# Oryza sativa Cytochrome c oxidase subunit VIa (Os03g0772800)

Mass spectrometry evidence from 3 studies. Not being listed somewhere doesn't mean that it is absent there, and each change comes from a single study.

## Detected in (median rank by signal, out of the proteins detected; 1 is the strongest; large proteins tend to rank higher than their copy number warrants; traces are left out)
- cultured cells: no. 750 of 1900 (1 study)
- seed: no. 1800 of 6000 (1 study)
- leaf: no. 3400 of 7700 (2 studies, 3100 to 3700)

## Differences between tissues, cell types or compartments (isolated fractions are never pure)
- seed vs leaf [Oryza sativa]: 2.6x higher (n=3)